Adrenic acid

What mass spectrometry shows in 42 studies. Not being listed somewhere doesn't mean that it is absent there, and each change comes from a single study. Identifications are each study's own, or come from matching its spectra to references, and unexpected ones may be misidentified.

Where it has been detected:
* blood plasma (Homo sapiens): 9 studies
* blood serum (Homo sapiens): 6 studies
* blood plasma (Mus musculus): 6 studies
* feces (Homo sapiens): 5 studies
* cecal contents (Mus musculus): 3 studies
* heart (Mus musculus): 2 studies
* blood serum (Mus musculus): 2 studies
* feces (Mus musculus): 2 studies
* feces (microbial community with Homo sapiens): 2 studies
* head (Drosophila melanogaster): 1 study
* blood (Homo sapiens): 1 study
* thyroid (Homo sapiens): 1 study
* red blood cells (Homo sapiens): 1 study
* red blood cells (Homo sapiens with Babesia divergens): 1 study
* urine (Homo sapiens): 1 study
* RAW264.7 cells (Mus musculus): 1 study
* red blood cells (Mus musculus): 1 study
* liver (Mus musculus): 1 study
* duodenum (Mus musculus): 1 study
* brain (Mus musculus): 1 study
* brainstem (Mus musculus): 1 study
* hippocampus (Mus musculus): 1 study
* bone marrow-derived macrophages (Mus musculus): 1 study
* cecal contents (Mus musculus with Tritrichomonas musculis): 1 study
* cecum (Mus musculus): 1 study
* cecum (Mus musculus with Tritrichomonas musculis): 1 study
* blood serum (Mus musculus with Tritrichomonas musculis): 1 study
* feces (Mus musculus with Limosilactobacillus reuteri): 1 study
* CD8+ T cells (Mus musculus): 1 study
* colon (Mus musculus): 1 study
* blood plasma (Rattus norvegicus): 1 study
* stool culture (microbial community): 1 study

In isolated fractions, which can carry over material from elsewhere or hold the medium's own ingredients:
* egg, lipid extract (Apis mellifera): 1 study

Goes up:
* high-fat diet with placebo vs chow diet — plasma of 129S1/SvImJ mice from Jackson Laboratory — 2.6× (n=4)
* immediately after race walk vs before race walk — serum of male student race-walking athletes — 1.8× (n=19)
* cholelithiasis with Liver-Gallbladder Damp-Heat syndrome vs healthy — serum of adults with cholelithiasis vs serum of adults — 1.6× (n=28)
* G6pd knockout vs G6pd control — activated splenic naive CD8+ T cells from male C57BL/6J mice, cultured with anti-CD3, anti-CD28 and IL-2 for 24 h — 18× (n=3)
* high-fat diet (placebo water) vs chow diet — cecal contents of C57BL/6J mice — 2.7× (n=3)
* intestinal epithelium-specific TIGAR knockout vs wild type, both with DSS — colon tissue of TIGAR-floxed mice — 2.3× (n=3)
* Crohn's disease vs non-IBD controls — human stool samples — 6.5× (n=56)
* ulcerative colitis vs non-IBD controls — human stool samples — 3.7× (n=56)
* Ldlr knockout vs wild type, both on normal diet — thioglycollate-elicited peritoneal macrophages of male mice — 1.8× (n=9)
* 9 Gy irradiation vs not irradiated, after saline infusion — red blood cells of mice — 1.7× (n=4)
* Hürthle cell tumor vs normal thyroid — oncocytic (Hürthle cell) thyroid tumor tissue from people vs normal thyroid tissue from people — 2.8× (n=18)

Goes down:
* vancomycin vs placebo, both on high-fat diet — cecal contents of 129S1/SvImJ mice — 4.8× (n=4)
* 129S1 vs C57BL/6J — cecal contents of male 129S1 mice fed a high-fat diet vs cecal contents of male C57BL/6J mice fed a high-fat diet — 3.2× (n=6)
* 129S6 vs C57BL/6J — cecal contents of male 129S6 mice fed a high-fat diet vs cecal contents of male C57BL/6J mice fed a high-fat diet — 2.6× (n=6)
* vegan diet vs omnivore diet — stool of healthy adult volunteers — 6.8× (n=8)
* high cholesterol/high fat diet vs normal diet, both wild type — thioglycollate-elicited peritoneal macrophages of male mice — 2.2× (n=9)
* high cholesterol/high fat diet vs normal diet, both Ldlr knockout — thioglycollate-elicited peritoneal macrophages of male mice — 2.9× (n=9)